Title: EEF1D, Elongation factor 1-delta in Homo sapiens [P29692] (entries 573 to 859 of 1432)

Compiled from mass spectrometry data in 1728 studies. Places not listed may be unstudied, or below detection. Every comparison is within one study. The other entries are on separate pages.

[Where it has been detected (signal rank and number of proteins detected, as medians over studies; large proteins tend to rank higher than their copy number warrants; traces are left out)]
• 1BR3-hTERT cells — no. 480 of 7400 (1 study)
• AML cells — no. 430 of 5800 (4 studies, 320 to 540)
• cerebellar white matter — no. 170 of 890 (1 study)
• anus — no. 280 of 2600 (1 study)
• skeletal muscle organoids — no. 170 of 920 (1 study)
• CD34+ bone marrow cells — no. 360 of 4100 (1 study)
• iPSC-derived microglia — no. 390 of 4800 (4 studies, 200 to 920)
• pheochromocytoma cells — no. 340 of 3600 (1 study)
• MCF7 and T47D cells — no. 490 of 7400 (1 study)
• endometrium — no. 360 of 4000 (1 study)
• GP2d cells — no. 450 of 6200 (1 study)
• cortical organoids — no. 400 of 4800 (5 studies, 170 to 800)
• fibroblasts (Homo sapiens with Human betaherpesvirus 5) — no. 480 of 6900 (1 study)
• amniotic fluid cells — no. 300 of 2700 (1 study)
• C-33 A cells — no. 210 of 1400 (1 study)
• skin tumor — no. 340 of 3500 (2 studies, 330 to 360)
• colon — no. 390 of 4300 (9 studies, middle half 360 to 480)
• iPS cells — no. 340 of 3400 (5 studies, 130 to 660)
• KM12SM cells — no. 480 of 6700 (1 study)
• intestinal epithelial cell monolayers — no. 440 of 5500 (1 study)
• 293T cells (Homo sapiens with Severe acute respiratory syndrome coronavirus 2) — no. 520 of 7600 (1 study)
• high-grade glioma — no. 350 of 3500 (2 studies)
• BeWo b30 cells — no. 380 of 4000 (1 study)
• HCC827 cells — no. 400 of 4500 (2 studies, 400 to 410)
• stem cell-derived cardiomyocyte aggregates — no. 380 of 4000 (1 study)
• NCI-H660 cells — no. 590 of 9500 (1 study)
• cartilage chondrocytes — no. 340 of 3100 (1 study)
• Huh7 cells (Homo sapiens with Severe acute respiratory syndrome coronavirus 2) — no. 470 of 5900 (2 studies, 180 to 760)
• iPSC-derived dopaminergic neurons — no. 580 of 8800 (1 study)
• colon mucosa — no. 380 of 3700 (4 studies, 280 to 500)
• metastatic pancreatic ductal adenocarcinoma tumor — no. 510 of 7000 (1 study)
• NCI-H929 cells — no. 570 of 8500 (1 study)
• regulatory T cells — no. 350 of 3100 (1 study)
• QH cells — no. 370 of 3500 (1 study)
• Huh7 cells (Homo sapiens with SARS coronavirus) — no. 500 of 6500 (1 study)
• pancreatic tumor stroma — no. 280 of 1900 (1 study)
• C-28/I2 cells — no. 390 of 3800 (1 study)
• BT12 cells — no. 310 of 2400 (1 study)
• circulating osteoprogenitor cells — no. 340 of 2900 (1 study)
• colon submucosa/wall — no. 350 of 3000 (1 study)
• cerebral organoids — no. 470 of 5400 (9 studies, middle half 260 to 490)
• double-positive cells — no. 480 of 5800 (1 study)
• cardiac microtissue — no. 370 of 3300 (1 study)
• MKL-1 cells (Homo sapiens with Merkel cell polyomavirus) — no. 400 of 3900 (1 study)
• placenta — no. 260 of 1600 (3 studies, 220 to 360)
• cultured breast cell line — no. 530 of 6900 (1 study)
• chronic lymphocytic leukemia cells — no. 400 of 3800 (3 studies, 140 to 430)
• KM12C cells — no. 530 of 6800 (1 study)
• CD8+ T cells — no. 310 of 2400 (4 studies, 170 to 830)
• ascending colon — no. 310 of 2300 (1 study)
• NBL-S cells — no. 400 of 3900 (1 study)
• soleus muscle — no. 440 of 4700 (2 studies, 420 to 470)
• CD4+ T cells — no. 470 of 5200 (4 studies, 200 to 1000)
• hCMEC/D3 cells — no. 480 of 5500 (2 studies, 59 to 910)
• monocytes — no. 350 of 2900 (4 studies, 180 to 760)
• small airway — no. 340 of 2600 (1 study)
• LNCaP-abl cells — no. 280 of 1900 (1 study)
• epidermis — no. 280 of 1900 (5 studies, 110 to 510)
• NCI-H1568 cells — no. 560 of 7200 (1 study)
• striatum — no. 190 of 840 (1 study)
• HFFF2 cells (Homo sapiens with Human betaherpesvirus 5) — no. 550 of 6800 (1 study)
• adrenal gland — no. 530 of 6300 (3 studies, 430 to 940)
• IMR-32 cells — no. 380 of 3200 (1 study)
• VCaP cells — no. 530 of 6300 (2 studies, 340 to 720)
• HFFF2 cells — no. 550 of 6700 (1 study)
• mammary epithelial and breast cancer cell lines — no. 440 of 4300 (1 study)
• duodenum — no. 250 of 1300 (2 studies, 200 to 290)
• conventional CD4+ T cells — no. 370 of 3000 (1 study)
• HLE-B3 cells — no. 460 of 4600 (1 study)
• iPSC-derived astrocytes — no. 560 of 6800 (4 studies, 110 to 1000)
• liver spheroids — no. 410 of 3700 (2 studies, 400 to 430)
• vertebra — no. 520 of 5700 (1 study)
• lymphoblastoid cells — no. 410 of 3600 (2 studies, 300 to 520)
• 1411H cells — no. 310 of 2100 (1 study)
• BPH1 cells — no. 270 of 1600 (1 study)
• RT-112 cells — no. 350 of 2600 (2 studies, 34 to 660)
• cerebellar cortex — no. 190 of 790 (1 study)
• hepatocyte spheroids — no. 390 of 3200 (3 studies, 240 to 580)
• skin mast cells — no. 370 of 2900 (1 study)
• urinary bladder — no. 380 of 3100 (2 studies, 310 to 450)
• HepaRG cells — no. 320 of 2200 (3 studies, 320 to 410)
• breast cell lines — no. 340 of 2300 (1 study)
• WI-38 cells — no. 350 of 2500 (1 study)
• retinal pigment epithelium — no. 590 of 7100 (1 study)
• macrophages — no. 420 of 3600 (2 studies, 360 to 480)
• valve interstitial cells — no. 610 of 7600 (1 study)
• peripheral blood AML blasts — no. 520 of 5500 (1 study)
• KM12L4a cells — no. 530 of 5600 (1 study)
• endometrial stromal cells — no. 250 of 1300 (1 study)
• iPSC-derived neural stem cells (Homo sapiens with Dengue virus) — no. 270 of 1500 (1 study)
• kidney tubulointerstitium — no. 590 of 6800 (1 study)
• NB4 cells — no. 500 of 4900 (2 studies, 230 to 770)
• prostate — no. 360 of 2500 (5 studies, 270 to 400)
• intestinal organoids — no. 250 of 1200 (2 studies, 110 to 380)
• CD4+ CAR-T cells — no. 510 of 5100 (1 study)
• monocytes (Homo sapiens with Zika virus) — no. 380 of 2800 (1 study)
• endothelial cells — no. 370 of 2700 (2 studies, 190 to 560)
• KM12 cells — no. 540 of 5500 (2 studies, 140 to 930)
• cortex-derived Silk-Ovarioids — no. 170 of 580 (1 study)
• astrocytes (Homo sapiens with Human immunodeficiency virus 1 with Severe acute respiratory syndrome coronavirus 2) — no. 540 of 5600 (1 study)
• gingiva — no. 280 of 1400 (1 study)
• urothelial tumor cells — no. 450 of 3700 (1 study)
• oral squamous cell carcinoma tissue — no. 300 of 1700 (1 study)
• adipose tissue mast cells — no. 400 of 3000 (1 study)
• lung microvascular endothelial cells — no. 500 of 4600 (1 study)
• SW480 and SW620 cells — no. 450 of 3700 (1 study)
• iPSC-derived neurons — no. 610 of 6800 (6 studies, 130 to 1200)
• spleen — no. 420 of 3200 (1 study)
• pericytes — no. 600 of 6500 (1 study)
• mesangial cells — no. 620 of 6800 (1 study)
• WaGa cells (Homo sapiens with Merkel cell polyomavirus) — no. 480 of 4200 (1 study)
• intestinal organoid monolayers (Homo sapiens with microbial community) — no. 600 of 6300 (1 study)
• alveoli — no. 280 of 1400 (1 study)
• chorionic villi — no. 250 of 1100 (2 studies, 240 to 260)
• gastric tumor tissue immune cells — no. 300 of 1600 (1 study)
• dentate gyrus — no. 530 of 4900 (1 study)
• distal colon — no. 300 of 1600 (1 study)
• gingival crevicular fluid (Homo sapiens with microbial community) — no. 380 of 2500 (1 study)
• bone marrow — no. 470 of 3800 (2 studies, 400 to 540)
• N/TERT-1 keratinocytes — no. 630 of 6900 (1 study)
• liver — no. 520 of 4700 (21 studies, middle half 370 to 630)
• PeTa cells — no. 460 of 3700 (1 study)
• endometrial organoids — no. 250 of 1100 (1 study)
• GSC456 glioblastoma stem cells — no. 640 of 7000 (1 study)
• right atrium — no. 560 of 5200 (2 studies, 540 to 580)
• glioblastoma stem cells — no. 420 of 2900 (2 studies, 220 to 610)
• SW1710 cells — no. 390 of 2500 (1 study)
• iPSC-derived neural stem cells — no. 300 of 1500 (1 study)
• dermis — no. 370 of 2300 (3 studies, 260 to 510)
• OMM2.3 cells — no. 440 of 3300 (1 study)
• placental villi (Homo sapiens with Zika virus) — no. 440 of 3200 (1 study)
• spinal cord — no. 220 of 820 (1 study)
• carotid atherosclerotic plaque — no. 430 of 3000 (2 studies, 340 to 520)
• ileal surface epithelium — no. 260 of 1100 (1 study)
• iPSC-derived endothelial cells — no. 650 of 6700 (1 study)
• outer annulus fibrosus — no. 310 of 1500 (1 study)
• pelvis — no. 580 of 5400 (1 study)
• iris — no. 420 of 2800 (1 study)
• outer foreskin — no. 200 of 600 (1 study)
• podocytes — no. 410 of 2700 (2 studies, 170 to 660)
• Purkinje cells — no. 470 of 3400 (1 study)
• testis — no. 500 of 3900 (2 studies, 400 to 600)
• urothelial tumoroids — no. 500 of 3800 (1 study)
• upper respiratory tract swabs (Homo sapiens with Severe acute respiratory syndrome coronavirus 2) — no. 280 of 1200 (1 study)
• heart left ventricle — no. 530 of 4300 (4 studies, 460 to 560)
• ovary — no. 490 of 3600 (2 studies, 370 to 610)
• iPSC-derived neural stem cells (Homo sapiens with Zika virus) — no. 320 of 1500 (1 study)
• left ventricle — no. 580 of 5000 (5 studies, 550 to 910)
• neutrophils — no. 440 of 2900 (5 studies, 320 to 570)
• tumor-associated macrophages — no. 560 of 4700 (2 studies, 390 to 730)
• CD4+CCR6+ T cells — no. 580 of 5000 (1 study)
• blood neutrophils — no. 510 of 3800 (9 studies, middle half 410 to 880)
• left atrium — no. 600 of 5300 (1 study)
• nucleus pulposus — no. 240 of 830 (1 study)
• 3D intestinal model — no. 270 of 1100 (1 study)
• lymph node — no. 370 of 2000 (1 study)
• placental villi — no. 470 of 3200 (1 study)
• brain — no. 570 of 4700 (5 studies, 500 to 780)
• left ventricle myocardium — no. 430 of 2700 (3 studies, 230 to 1200)
• metastatic tumor — no. 380 of 2100 (1 study)
• subplate — no. 240 of 830 (1 study)
• nasal secretions — no. 320 of 1400 (1 study)
• neurons — no. 650 of 5800 (1 study)
• ovarian clear cell carcinoma cells — no. 670 of 6100 (1 study)
• pancreatic neuroendocrine neoplasm — no. 720 of 7000 (1 study)
• subcutaneous adipose tissue — no. 480 of 3100 (4 studies, 250 to 650)
• cervix — no. 190 of 460 (1 study)
• skeletal muscle fibers — no. 400 of 2200 (7 studies, 240 to 540)
• inner foreskin — no. 210 of 580 (1 study)
• breast lobules — no. 260 of 900 (1 study)
• NB1 cells — no. 800 of 8300 (2 studies, 250 to 1400)
• hepatocytes — no. 520 of 3500 (7 studies, 460 to 640)
• liver microtissues — no. 320 of 1300 (1 study)
• skin — no. 390 of 2000 (15 studies, middle half 360 to 520)
• pelvis bone marrow — no. 650 of 5500 (1 study)
• cortical plate — no. 450 of 2600 (1 study)
• femoral artery — no. 540 of 3600 (1 study)
• proximal colon — no. 350 of 1600 (1 study)
• iPSC-derived neuronal cells — no. 790 of 7600 (1 study)
• SF188 cells — no. 480 of 2800 (1 study)
• kidney — no. 490 of 3000 (9 studies, middle half 440 to 550)
• breast — no. 430 of 2300 (4 studies, 300 to 620)
• skeletal muscle myotubes — no. 540 of 3400 (2 studies, 240 to 840)
• leukocytes — no. 280 of 880 (1 study)
• skin-derived mast cells — no. 600 of 4100 (1 study)
• pleura — no. 700 of 5500 (1 study)
• meningioma — no. 310 of 1100 (3 studies, 250 to 410)
• articular cartilage — no. 590 of 3800 (2 studies, 210 to 970)
• NCM460 cells — no. 350 of 1300 (1 study)
• lung airway cells — no. 370 of 1500 (1 study)
• neural retina — no. 270 of 810 (1 study)
• type 1 skeletal muscle fibers — no. 420 of 1900 (1 study)
• synovial membrane — no. 800 of 7000 (1 study)
• adipocytes — no. 590 of 3700 (2 studies, 370 to 810)
• prostate tumor xenograft — no. 370 of 1500 (1 study)
• gingival epithelial cells — no. 330 of 1100 (1 study)
• bile duct — no. 510 of 2800 (2 studies, 300 to 720)
• exocrine pancreas parenchyma — no. 480 of 2500 (1 study)
• skeletal muscle — no. 450 of 2100 (17 studies, middle half 330 to 520)
• pancreatic β-like cell spheroids — no. 470 of 2400 (1 study)
• glomerulus — no. 400 of 1600 (6 studies, 290 to 540)
• right ventricle myocardium — no. 500 of 2600 (1 study)
• medulla-derived Silk-Ovarioids — no. 240 of 580 (1 study)
• gastric tumor stroma — no. 390 of 1500 (1 study)
• inner annulus fibrosus — no. 310 of 970 (1 study)
• C3A cells — no. 590 of 3400 (1 study)
• nasal epithelium ALI culture (Homo sapiens with Severe acute respiratory syndrome coronavirus 2) — no. 660 of 4300 (1 study)
• iPSC-derived cardioids — no. 690 of 4600 (1 study)
• cortical neurons — no. 470 of 2200 (1 study)
• iPSC-derived neural cells — no. 920 of 8300 (1 study)
• OSU-CLL cells — no. 300 of 840 (1 study)
• skull — no. 660 of 4200 (2 studies, 660 to 670)
• olfactory mucosa — no. 590 of 3300 (1 study)
• interventricular septum — no. 760 of 5400 (1 study)
• sperm — no. 600 of 3300 (8 studies, middle half 390 to 680)
• hippocampal graft (Homo sapiens with Mus musculus) — no. 910 of 7600 (1 study)
• PEO1 cells — no. 830 of 6300 (1 study)
• placenta barrier model — no. 880 of 7000 (1 study)
• heart — no. 550 of 2800 (5 studies, 340 to 700)
• MSTO-211H spheroids — no. 200 of 360 (1 study)
• ACH-3P cells — no. 540 of 2600 (1 study)
• air-liquid interface bronchial epithelial cultures (Homo sapiens with Rhinovirus C) — no. 460 of 1900 (1 study)
• tear fluid and conjunctival cells — no. 350 of 1100 (1 study)
• oocytes — no. 470 of 1900 (1 study)
• right atrial appendage — no. 670 of 3900 (1 study)
• type 2 skeletal muscle fibers — no. 470 of 1900 (1 study)
• temporal artery — no. 700 of 4200 (1 study)
• mitral valve — no. 470 of 1900 (2 studies, 440 to 490)
• NP/inner annulus fibrosus — no. 340 of 990 (1 study)
• differentiated SH-SY5Y cells — no. 400 of 1300 (1 study)
• coronary artery — no. 320 of 880 (1 study)
• gingival crevicular fluid — no. 320 of 880 (1 study)
• trigeminal ganglion — no. 520 of 2300 (1 study)
• substantia nigra — no. 760 of 4800 (3 studies, 710 to 860)
• temporal cortex — no. 760 of 4800 (2 studies, 670 to 860)
• nasal mucosa — no. 540 of 2400 (2 studies, 240 to 840)
• thyroid — no. 480 of 1900 (3 studies, 460 to 740)
• 3D intestinal model (Homo sapiens with Entamoeba histolytica) — no. 390 of 1200 (1 study)
• sonicate fluid — no. 480 of 1900 (2 studies, 310 to 650)
• visceral adipose tissue — no. 530 of 2300 (3 studies, 370 to 770)
• occipital artery — no. 720 of 4200 (1 study)
• glomeruli — no. 450 of 1600 (3 studies, 310 to 530)
• nasal epithelium ALI culture — no. 730 of 4300 (1 study)
• MCF7-TR cells — no. 400 of 1300 (1 study)
• platelets — no. 640 of 3100 (7 studies, 280 to 1400)
• saliva — no. 340 of 900 (3 studies, 270 to 530)
• B cells — no. 620 of 2900 (3 studies, 300 to 1200)
• paraganglioma — no. 680 of 3500 (1 study)
• chorionic villus — no. 300 of 680 (1 study)
• bronchoalveolar lavage fluid — no. 500 of 1900 (4 studies, 420 to 1100)
• occipital cortex — no. 720 of 3800 (1 study)
• seminal vesicle — no. 500 of 1800 (1 study)
• differentiated neural progenitor cells — no. 900 of 5900 (1 study)
• carotid artery — no. 550 of 2200 (1 study)
• terminal ileum — no. 460 of 1500 (1 study)
• parietal cortex — no. 730 of 3700 (1 study)
• OV231 cells — no. 1000 of 7200 (1 study)
• Huh7 cells (Homo sapiens with MERS coronavirus) — no. 1000 of 6900 (1 study)
• HCA2 fibroblasts — no. 540 of 2000 (1 study)
• intestine — no. 600 of 2400 (2 studies, 570 to 640)
• medulla oblongata — no. 690 of 2900 (1 study)
• organotypic epidermis — no. 1100 of 6700 (1 study)
• decidua — no. 560 of 1900 (1 study)
• D283 Med cells — no. 1300 of 9600 (1 study)
• infrarenal aorta — no. 620 of 2300 (1 study)
• brainstem — no. 820 of 4000 (1 study)
• muscle-tendon tissue — no. 710 of 3000 (1 study)
• intervertebral disc (Homo sapiens with Mycobacterium tuberculosis) — no. 480 of 1400 (1 study)
• tear fluid — no. 680 of 2700 (6 studies, 510 to 850)
• AML blasts — no. 1000 of 5800 (2 studies, 360 to 1700)
• iPSC-derived cortical neurons — no. 1000 of 5500 (2 studies, 350 to 1600)
• epiretinal membrane — no. 460 of 1200 (1 study)
• OCI cells — no. 730 of 2900 (1 study)
• RD cells (Homo sapiens with Enterovirus A71) — no. 710 of 2600 (1 study)
• abdominal aorta — no. 340 of 600 (1 study)
• left atrial appendage — no. 660 of 2200 (1 study)
• sputum — no. 680 of 2200 (2 studies, 540 to 830)
• small intestine epithelium — no. 430 of 890 (1 study)
• vestibular schwannoma — no. 340 of 530 (1 study)
• meninges — no. 780 of 2800 (2 studies, 700 to 850)
• dental pulp — no. 440 of 870 (1 study)
• VM-Cub-1 cells — no. 720 of 2400 (1 study)
• premotor cortex — no. 900 of 3700 (1 study)
• thrombus — no. 630 of 1800 (2 studies, 530 to 730)
• kidney cortex — no. 1000 of 4600 (2 studies, 840 to 1200)
• internal thoracic artery endothelial cells — no. 830 of 3000 (1 study)
• thoracic aorta — no. 1300 of 6800 (1 study)